**SFP1 Sugar transporter ERD6-like 17 in Arabidopsis thaliana**

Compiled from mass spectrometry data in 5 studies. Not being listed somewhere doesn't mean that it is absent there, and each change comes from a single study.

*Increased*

whole seedlings of Arabidopsis thaliana Col-0 grown 3 days in the dark; 24 h white light vs 0 h (etiolated): 2.3x (n=3)
seedlings of Arabidopsis thaliana Col-0; 150 mM NaCl for 2 days vs untreated, in Col-0: quantified only in Col-0 salt (n=3)
Arabidopsis thaliana plants; nitrogen starvation vs control with nitrogen, in atg8 nine-gene mutant: 2.1x (n=4)

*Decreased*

leaves of mature rosette of Arabidopsis thaliana; ciaf1-1 mutant vs wild type Col-0: 1.6x (n=2)
8-day-old dark-grown seedlings of Arabidopsis thaliana; lon1-1 mutant vs wild type Col-0: 1.8x (n=3)